== PC 17:0_22:4 ==

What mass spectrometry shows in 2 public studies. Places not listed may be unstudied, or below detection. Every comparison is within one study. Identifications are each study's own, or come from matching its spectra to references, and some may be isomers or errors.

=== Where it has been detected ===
- MCF-7 cells (Homo sapiens)  1 study
- T-47D cells (Homo sapiens)  1 study
- white adipose tissue (Myotis lucifugus)  1 study